## LCN2 Neutrophil gelatinase-associated lipocalin, Homo sapiens (entries 1 to 192 of 384)

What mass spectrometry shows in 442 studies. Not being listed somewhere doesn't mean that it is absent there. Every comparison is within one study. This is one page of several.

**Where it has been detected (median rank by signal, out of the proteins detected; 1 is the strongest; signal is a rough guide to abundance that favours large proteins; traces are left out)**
* blood neutrophils | no. 21 of 3500 (10 studies, middle half 16 to 25)
* white blood cells | no. 20 of 2100 (2 studies, 19 to 21)
* neutrophils | no. 26 of 2900 (5 studies, 20 to 53)
* uterine fluid | no. 28 of 2400 (1 study)
* organotypic epidermis | no. 56 of 6700 (1 study)
* vertebra bone marrow | no. 54 of 5400 (1 study)
* vagina (microbial community with Homo sapiens) | no. 20 of 520 (1 study)
* leukocytes | no. 26 of 880 (1 study)
* HCC1937 cells | no. 78 of 4100 (1 study)
* sputum | no. 39 of 960 (5 studies, 5 to 200)
* low-density neutrophils | no. 78 of 3200 (1 study)
* NUGC-4 cells | no. 68 of 2300 (1 study)
* stratum corneum | no. 88 of 3500 (1 study)
* skin organoid epidermis | no. 130 of 7100 (1 study)
* tear fluid and conjunctival cells | no. 54 of 1100 (1 study)
* pelvis | no. 120 of 5400 (1 study)
* tear fluid | no. 79 of 2100 (8 studies, middle half 55 to 100)
* pelvis bone marrow | no. 130 of 5500 (1 study)
* vertebral bone marrow | no. 51 of 760 (1 study)
* bronchoalveolar lavage fluid (Homo sapiens with Severe acute respiratory syndrome coronavirus 2) | no. 53 of 720 (1 study)
* drain fluid | no. 77 of 1500 (1 study)
* SU.86.86 cells | no. 180 of 7900 (1 study)
* gingival crevicular fluid (Homo sapiens with microbial community) | no. 110 of 2500 (1 study)
* vertebra | no. 180 of 5700 (1 study)
* nasal secretions | no. 87 of 1400 (1 study)
* saliva | no. 55 of 540 (15 studies, middle half 43 to 88)
* surgical drain fluid | no. 100 of 1700 (1 study)
* stool microbiome (microbial community with Homo sapiens) | no. 65 of 720 (1 study)
* wound fluid | no. 74 of 750 (1 study)
* ocular surface | no. 110 of 1600 (1 study)
* bronchoalveolar lavage fluid | no. 120 of 1800 (5 studies, 16 to 210)
* dental calculus (microbial community with Homo sapiens) | no. 28 of 90 (2 studies, 23 to 33)
* skull bone marrow | no. 230 of 4300 (1 study)
* gingival crevicular fluid | no. 110 of 880 (1 study)
* gastric tumor tissue | no. 140 of 1500 (1 study)
* pancreatic ductal adenocarcinoma xenograft (Homo sapiens with Mus musculus) | no. 200 of 2800 (1 study)
* mammary xenograft tumor (Homo sapiens with Mus musculus) | no. 350 of 8300 (1 study)
* upper respiratory tract swabs (Homo sapiens with Severe acute respiratory syndrome coronavirus 2) | no. 140 of 1200 (1 study)
* NUGC cells | no. 200 of 2200 (1 study)
* MKN45 cells | no. 210 of 2400 (1 study)
* tumor interstitial fluid | no. 210 of 2200 (1 study)
* cerebrospinal fluid (Homo sapiens with Streptococcus pneumoniae) | no. 57 of 160 (1 study)
* urine | no. 140 of 900 (13 studies, middle half 110 to 340)
* saliva (microbial community with Homo sapiens) | no. 160 of 1100 (1 study)
* low-grade serous ovarian carcinoma cell lines | no. 350 of 5500 (1 study)
* semen | no. 210 of 1800 (1 study)
* amniotic fluid | no. 210 of 1700 (2 studies, 120 to 300)
* skull | no. 330 of 4200 (2 studies, 220 to 430)
* stool | no. 98 of 370 (1 study)
* cervix | no. 110 of 460 (1 study)
* exocrine pancreas parenchyma | no. 400 of 5900 (1 study)
* seminal plasma | no. 150 of 780 (1 study)
* HCC827 cells | no. 380 of 4500 (2 studies, 330 to 430)
* endometrium | no. 370 of 4000 (1 study)
* thrombus | no. 260 of 1800 (2 studies, 100 to 420)
* municipal wastewater influent (microbial community with Homo sapiens) | no. 610 of 9000 (1 study)
* rectal cancer | no. 410 of 4000 (1 study)
* olfactory mucosa | no. 400 of 3300 (1 study)
* feces | no. 180 of 610 (1 study)
* pancreatic cancer cell lines | no. 430 of 3500 (1 study)
* mural thrombus | no. 310 of 1700 (1 study)
* kidney stone | no. 150 of 400 (1 study)
* Capan-2 cells | no. 400 of 2400 (3 studies, 220 to 630)
* CFPAC-1 cells | no. 380 of 2200 (2 studies, 100 to 660)
* pancreatic tumor | no. 590 of 5100 (4 studies, 300 to 850)
* liver metastasis | no. 700 of 7000 (1 study)
* pancreatic stroma | no. 650 of 5300 (1 study)
* head and neck squamous cell carcinoma tumor | no. 860 of 9200 (1 study)
* esophagus | no. 610 of 4600 (4 studies, 580 to 1100)
* aqueous humor | no. 240 of 740 (6 studies, 140 to 370)
* Calu-3 cells | no. 810 of 7400 (2 studies, 210 to 1400)
* spleen | no. 550 of 3200 (1 study)
* bronchial epithelial cells (Homo sapiens with Severe acute respiratory syndrome coronavirus 2) | no. 720 of 5400 (1 study)
* gut microbiome (microbial community with Homo sapiens) | no. 280 of 790 (1 study)
* bile | no. 450 of 2000 (2 studies, 220 to 680)
* dental plaque (microbial community with Homo sapiens) | no. 500 of 2500 (1 study)
* bronchial epithelial cells (Homo sapiens with Severe acute respiratory syndrome-related coronavirus) | no. 740 of 5400 (1 study)
* urinary bladder | no. 680 of 4600 (1 study)
* PL45 cells | no. 500 of 2500 (1 study)
* patient-derived tumoroids | no. 840 of 6600 (1 study)
* H441 cells | no. 920 of 7700 (2 studies, 850 to 1000)
* epidermis | no. 410 of 1400 (2 studies, 140 to 670)
* colorectal tumor | no. 680 of 4000 (5 studies, 560 to 730)
* gastric tumor stroma | no. 430 of 1500 (1 study)
* skeletal muscle interstitial fluid | no. 220 of 380 (1 study)
* cerebrospinal fluid | no. 340 of 890 (6 studies, 110 to 1100)
* prostate cancer organoids | no. 980 of 7100 (1 study)
* luminal progenitor cells | no. 900 of 5800 (1 study)
* blood serum | no. 280 of 550 (4 studies, 240 to 310)
* colorectal adenoma | no. 890 of 5200 (2 studies, 820 to 950)
* colorectal cancer organoid cells | no. 860 of 4700 (2 studies, 690 to 1000)
* blood plasma | no. 380 of 930 (5 studies, 130 to 540)
* sweat | no. 390 of 920 (2 studies, 380 to 400)
* bile duct | no. 900 of 4600 (1 study)
* oral squamous cell carcinoma | no. 890 of 4600 (1 study)
* honeycomb cyst airway | no. 790 of 3500 (1 study)
* synovial fluid | no. 300 of 490 (1 study)
* feces (microbial community with Homo sapiens) | no. 300 of 500 (4 studies, 37 to 730)
* HK-2 cells (Homo sapiens with Severe acute respiratory syndrome coronavirus 2) | no. 890 of 4300 (1 study)
* Calu-3 cells (Homo sapiens with Severe acute respiratory syndrome coronavirus 2) | no. 1200 of 7400 (4 studies, 210 to 2000)
* nasal epithelium ALI culture | no. 920 of 4300 (1 study)
* abdominal aorta | no. 350 of 600 (1 study)
* lung alveoli | no. 580 of 1700 (1 study)
* pancreatic ductal adenocarcinoma cells | no. 540 of 1400 (1 study)
* bronchial epithelial cells | no. 960 of 4600 (2 studies, 300 to 1600)
* SW1990 cells | no. 1200 of 7000 (1 study)
* Panc 10.05 cells | no. 1100 of 5500 (1 study)
* air-liquid interface bronchial epithelial cultures (Homo sapiens with Rhinovirus C) | no. 650 of 1900 (1 study)
* gingiva | no. 570 of 1400 (1 study)
* low-grade serous ovarian cancer cells | no. 900 of 3400 (1 study)
* sonicate fluid | no. 670 of 1900 (2 studies, 270 to 1100)
* arterial media | no. 410 of 670 (1 study)
* alveoli | no. 590 of 1400 (1 study)
* inner limiting membrane | no. 420 of 670 (1 study)
* A431 cells | no. 1100 of 4400 (3 studies, 1100 to 1600)
* HPAC cells | no. 730 of 2000 (1 study)
* distal colon | no. 660 of 1600 (1 study)
* nasal mucosa | no. 1100 of 4000 (1 study)
* ovarian carcinoma | no. 1100 of 4400 (1 study)
* prostate | no. 860 of 2500 (2 studies, 540 to 1200)
* nasal epithelium ALI culture (Homo sapiens with Severe acute respiratory syndrome coronavirus 2) | no. 1200 of 4300 (1 study)
* OE19 cells | no. 1000 of 3200 (1 study)
* thyroid | no. 800 of 2000 (2 studies, 370 to 1200)
* jejunal enteroids | no. 1500 of 6700 (1 study)
* MDA-MB-468 cells | no. 1800 of 8800 (2 studies, 1300 to 2300)
* tonsil | no. 1100 of 3600 (2 studies, 470 to 1800)
* epiretinal membrane | no. 650 of 1200 (1 study)
* glomeruli | no. 1200 of 3800 (2 studies, 900 to 1500)
* enteroids | no. 1600 of 6300 (1 study)
* peripheral blood mononuclear cells | no. 1600 of 6100 (4 studies, 990 to 3300)
* gastric cancer cell lines | no. 1700 of 7500 (1 study)
* skin | no. 1200 of 3200 (6 studies, 120 to 1500)
* oral squamous cell carcinoma tissue | no. 850 of 1700 (1 study)
* pleura | no. 1500 of 5500 (1 study)
* fibroblastic foci | no. 930 of 2000 (2 studies, 840 to 1000)
* kidney | no. 1100 of 2700 (4 studies, 950 to 1300)
* gastric tumor tissue immune cells | no. 860 of 1600 (1 study)
* small airway | no. 1100 of 2600 (1 study)
* melanoma | no. 1700 of 6100 (2 studies, 1100 to 2300)
* occipital artery | no. 1400 of 4200 (1 study)
* epithelium overlying fibroblastic foci | no. 1100 of 2500 (1 study)
* lung | no. 1200 of 3200 (10 studies, middle half 1000 to 1600)
* sperm | no. 1400 of 3800 (4 studies, 260 to 2900)
* carotid atherosclerotic plaque | no. 1500 of 4400 (1 study)
* umbilical cord blood | no. 1100 of 2200 (1 study)
* epidermis of skin equivalent | no. 1400 of 3700 (1 study)
* thoracic aorta | no. 1900 of 6800 (1 study)
* AsPC-1 cells | no. 1500 of 4000 (3 studies, 920 to 1600)
* ileum | no. 1400 of 3500 (1 study)
* BT-20 cells | no. 1800 of 6000 (2 studies, 1000 to 2700)
* HT-29 cells | no. 2300 of 9100 (3 studies, 930 to 3000)
* outer annulus fibrosus | no. 940 of 1500 (1 study)
* blood | no. 1100 of 2200 (2 studies, 270 to 2000)
* adrenal medulla | no. 1200 of 2400 (1 study)
* pancreatic tumor epithelium | no. 1400 of 3200 (1 study)
* breast cell lines | no. 1300 of 2300 (1 study)
* bone marrow plasma cells | no. 2000 of 5900 (1 study)
* lung tumor | no. 1800 of 4700 (5 studies, 1000 to 2000)
* MDA-MB-415 cells | no. 1700 of 4000 (1 study)
* esophageal epithelium | no. 1300 of 2500 (1 study)
* metastatic pancreatic ductal adenocarcinoma tumor | no. 2200 of 7000 (1 study)
* intestine | no. 1200 of 2200 (1 study)
* SW1463 cells | no. 2600 of 8600 (1 study)
* intestinal epithelial cell monolayers | no. 2000 of 5500 (1 study)
* EGI-1 cells | no. 2100 of 5800 (1 study)
* pancreas | no. 2200 of 6300 (2 studies, 1100 to 3300)
* CaOV3 cells | no. 2000 of 5000 (1 study)
* tumor | no. 2300 of 6200 (1 study)
* lung adenocarcinoma cells | no. 2400 of 7100 (2 studies, 950 to 3900)
* T47D cells | no. 1700 of 3700 (2 studies, 1400 to 2100)
* NCI-H292 cells | no. 1300 of 2000 (1 study)
* glioblastoma | no. 1900 of 4300 (2 studies, 1300 to 2500)
* soleus muscle | no. 2200 of 5800 (1 study)
* colon submucosa/wall | no. 1600 of 3000 (1 study)
* mobilized peripheral blood CD34+ cells | no. 2700 of 8300 (1 study)
* peripheral blood AML blasts | no. 2200 of 5500 (1 study)
* PC-3 cells | no. 2400 of 6500 (2 studies, 2000 to 2800)
* colon mucosa | no. 2000 of 4600 (2 studies, 1600 to 2400)
* anus | no. 1600 of 2600 (1 study)
* hepatocytes | no. 2300 of 5200 (1 study)
* temporal artery | no. 2100 of 4200 (1 study)
* myocardium | no. 2500 of 6000 (1 study)
* KM12 cells | no. 2700 of 6700 (1 study)
* colon | no. 2200 of 4600 (4 studies, 390 to 2400)
* HCCLM3 cells | no. 2500 of 5800 (1 study)
* MCF7-TR cells | no. 1900 of 3100 (1 study)
* H1944 cells | no. 1700 of 2700 (1 study)
* HaCaT cells | no. 2500 of 5200 (2 studies, 24 to 4900)
* liver | no. 2400 of 4800 (16 studies, middle half 1600 to 3000)
* HPAF-II cells | no. 1800 of 2700 (3 studies, 400 to 3200)
* femoral artery | no. 2100 of 3600 (1 study)
* ovarian tumor | no. 3000 of 7300 (3 studies, 420 to 4200)